# PTGDS – Prostaglandin-H2 D-isomerase, Bos taurus

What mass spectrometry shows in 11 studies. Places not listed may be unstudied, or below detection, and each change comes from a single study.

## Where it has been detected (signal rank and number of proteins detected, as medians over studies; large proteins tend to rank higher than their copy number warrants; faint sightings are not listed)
* vitreous humor: no. 2 of 1200 (1 study)
* milk: no. 49 of 400 (3 studies, 41 to 200)
* yogurt (microbial community with Bos taurus): no. 59 of 580 (1 study)
* sour cream (microbial community with Bos taurus): no. 53 of 400 (1 study)
* cottage cheese (microbial community with Bos taurus): no. 76 of 700 (1 study)
* kefir (microbial community with Bos taurus): no. 70 of 390 (1 study)
* testis: no. 310 of 4400 (1 study)
* Brie cheese (microbial community with Bos taurus): no. 220 of 1400 (1 study)
* sperm: no. 350 of 1700 (1 study)
* milk (Bos mutus with Bos taurus): no. 190 of 410 (1 study)
* kidney: no. 910 of 5200 (1 study)
* cerebral cortex: no. 760 of 1200 (1 study)

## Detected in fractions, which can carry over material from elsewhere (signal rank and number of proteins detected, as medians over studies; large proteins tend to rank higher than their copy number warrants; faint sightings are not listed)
* milk, extracellular vesicles: no. 47 of 490 (1 study)
* infant formula, extracellular vesicles: no. 62 of 480 (1 study)
* seminal plasma, extracellular vesicles: no. 160 of 1800 (1 study)

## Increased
* TNFα/IL-6/sIL-6R cytokines vs untreated — culture medium of knee articular cartilage explants from 1-2-week-old calves — 2.6× (n=3)

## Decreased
* mechanical injury vs uninjured — culture medium of knee articular cartilage explants from 1-2-week-old calves — 2× (n=3)
* dexamethasone vs untreated — culture medium of knee articular cartilage explants from 1-2-week-old calves — 6.7× (n=3)
* dexamethasone vs none, both with cytokines — culture medium of knee articular cartilage explants from 1-2-week-old calves — 18× (n=3)
* dexamethasone vs none, both after mechanical injury — culture medium of knee articular cartilage explants from 1-2-week-old calves — 7.6× (n=3)
* dexamethasone vs none, both with injury plus cytokines — culture medium of knee articular cartilage explants from 1-2-week-old calves — 5.9× (n=3)